## Protein content of sorted cortical thymic epithelial cells from K5D1 transgenic mice (rows 1–225 of 2937)

Cortical thymic epithelial cells (cTECs) were isolated by cell sorting from enzymatically digested thymuses of K5D1 mice. These mice carry a keratin 5 promoter-driven cyclin D1 transgene, which enlarges the thymic epithelial compartment and yields enough cells for proteomics. cTECs present self-peptides on MHC molecules to developing T cells in the thymic cortex and express the thymoproteasome subunit β5t. These cells retain normal β5t and serve as the control for β5t-deficient cTECs.

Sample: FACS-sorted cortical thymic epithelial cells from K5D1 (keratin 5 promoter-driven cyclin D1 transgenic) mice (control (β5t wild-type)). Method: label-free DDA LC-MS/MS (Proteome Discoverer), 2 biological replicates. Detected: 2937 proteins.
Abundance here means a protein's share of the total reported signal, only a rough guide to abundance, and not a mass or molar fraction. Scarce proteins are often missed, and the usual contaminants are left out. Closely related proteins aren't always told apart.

rank	symbol	amount (%)
1	Krt8	7.3
2	Krt18	5.9
3	Actb	5
4	H4c1	2.2
5	H2bc14	2
6	Fabp5	1.5
7	H1-2	1.5
8	H3-5	1.4
9	Cbr2	1.2
10	Gapdh	1.2
11	Hist2h2aa1	1.1
12	Hsp90ab1	0.92
13	Tubb4b	0.88
14	Flna	0.85
15	Myh9	0.82
16	Anxa5	0.8
17	H2-Ab1	0.78
18	Eef1a1	0.73
19	Hspa8	0.71
20	Flnb	0.68
21	Eno1	0.65
22	Tuba1c	0.61
23	Krt7	0.6
24	Anxa2	0.58
25	Actn1	0.55
26	Atp5f1a	0.55
27	Dsp	0.51
28	Sptan1	0.5
29	Hsp90b1	0.49
30	Pdia3	0.48
31	Pkm	0.48
32	Atp5f1b	0.46
33	Aldoa	0.46
34	Ppia	0.45
35	Eef2	0.44
36	Cltc	0.4
37	Vcp	0.4
38	Hspa5	0.4
39	Anxa6	0.38
40	Ldha	0.37
41	Calr	0.37
42	Lmna	0.37
43	H2-Aa	0.37
44	Ywhaz	0.33
45	Pgk1	0.33
46	Sfn	0.33
47	Lmnb1	0.32
48	Msn	0.32
49	Sptbn1	0.32
50	Ywhae	0.31
51	Hnrnpu	0.31
52	Rps27a	0.31
53	H1-5	0.3
54	Sgpl1	0.3
55	Slc25a5	0.28
56	Stat1	0.28
57	Actn4	0.27
58	Plec	0.25
59	Prdx1	0.25
60	Fasn	0.25
61	Mdh2	0.24
62	Csrp1	0.23
63	Hnrnpa2b1	0.23
64	H1-0	0.23
65	Hnrnpa3	0.23
66	Hnrnph1	0.22
67	Hnrnpk	0.22
68	H2-D1	0.22
69	Dock7	0.21
70	Eppk1	0.21
71	H1-4	0.21
72	Hspa1a	0.2
73	Serpinb6	0.2
74	Ctnna1	0.2
75	Vars1	0.2
76	Cap1	0.2
77	Ncl	0.2
78	Hsp90aa1	0.2
79	Dpysl2	0.19
80	Dync1h1	0.19
81	Ldhb	0.18
82	Jup	0.18
83	Tpi1	0.18
84	Vwa5a	0.18
85	Hnrnpm	0.18
86	Mdh1	0.18
87	Uba1	0.17
88	Hmgb1	0.16
89	Vps28	0.16
90	Ahsg	0.16
91	Gdi2	0.16
92	Pgam1	0.16
93	P4hb	0.15
94	Vcl	0.15
95	Hnrnpa1	0.14
96	Ddx5	0.14
97	Rps3	0.14
98	H1-1	0.14
99	Akap12	0.14
100	Ly75	0.14
101	Enpep	0.14
102	Macroh2a2	0.13
103	Anxa4	0.13
104	Anxa1	0.13
105	Ppib	0.13
106	Vdac1	0.13
107	Sod1	0.13
108	Hadha	0.13
109	Dstn	0.13
110	Prxl2b	0.13
111	Pygb	0.13
112	Hspd1	0.13
113	Psat1	0.13
114	Rac1	0.13
115	Ddx39b	0.13
116	Tln1	0.13
117	Tf	0.13
118	Arhgdia	0.12
119	Rack1	0.12
120	Cs	0.12
121	Ran	0.12
122	Ptbp1	0.12
123	Pfn1	0.12
124	Cycs	0.12
125	Got2	0.12
126	Dhx9	0.12
127	Park7	0.11
128	Hspa9	0.11
129	Acat1	0.11
130	Rab1a	0.11
131	Atp2a2	0.11
132	Aco2	0.11
133	Prdx2	0.11
134	Tapbp	0.11
135	Rps9	0.11
136	Ezr	0.11
137	Rpl19	0.11
138	Rps4x	0.1
139	Pdia4	0.1
140	Rpl3	0.1
141	Hba	0.1
142	Ctnnb1	0.1
143	Vat1	0.1
144	Psma6	0.1
145	Wdr1	0.1
146	Ctnnd1	0.1
147	Gpi	0.1
148	Hnrnpl	0.098
149	Tkt	0.098
150	Hspa4	0.097
151	Hnrnpf	0.096
152	Rpl7	0.095
153	Taldo1	0.095
154	Rpl4	0.094
155	Eef1g	0.094
156	Rnh1	0.094
157	Sdha	0.094
158	Rpsa	0.093
159	Rpl6	0.093
160	Nono	0.092
161	Psma1	0.092
162	Acaa1a	0.092
163	Aldh1l1	0.091
164	Gnb1	0.091
165	Prpf8	0.09
166	Psmb1	0.09
167	Ank3	0.09
168	H2-K1	0.09
169	Txn	0.09
170	Tubb2b	0.089
171	Cct3	0.089
172	Atp1a1	0.089
173	Eif4a1	0.089
174	Gemin5	0.089
175	Nqo1	0.088
176	Slc25a3	0.088
177	Nme2	0.087
178	Rps3a	0.087
179	Pabpc1	0.087
180	Tmpo	0.087
181	Ppp2r1a	0.087
182	Ywhah	0.087
183	Rplp0	0.087
184	Cand1	0.086
185	Rps8	0.085
186	Npm1	0.085
187	Hp1bp3	0.085
188	Pa2g4	0.085
189	Cct6a	0.085
190	Numa1	0.085
191	Lima1	0.085
192	Iqgap1	0.084
193	Psma7	0.084
194	Tcp1	0.083
195	Cct8	0.082
196	Rhoa	0.082
197	Alcam	0.082
198	Idh2	0.082
199	Slc25a4	0.082
200	Pdcd6ip	0.081
201	Rps2	0.081
202	Eprs1	0.081
203	Lgals9	0.081
204	Cct2	0.081
205	Atp5f1c	0.08
206	Hnrnpd	0.079
207	Tubb5	0.079
208	H1-3	0.079
209	Anp32a	0.078
210	Aldh3a2	0.078
211	Lamp2	0.077
212	Myh11	0.077
213	Hadh	0.077
214	Arhgdib	0.077
215	Rpl5	0.077
216	Cryl1	0.077
217	Pcna	0.076
218	Pgm1	0.075
219	Trim29	0.075
220	Phgdh	0.074
221	Eif4a3	0.074
222	Pkp1	0.073
223	Ddx3x	0.072
224	Arf3	0.071
225	Rab7a	0.071

The simple-epithelial keratins 8 and 18 are the most abundant proteins, with keratin 7 also prominent, which fits an epithelial origin. Both chains of MHC class II (H-2 A alpha and A beta) rank among the abundant proteins, consistent with the antigen-presenting role of cortical epithelium. The cells were obtained by enzymatic digestion and sorting, so some stress or dissociation effects on the proteome are possible.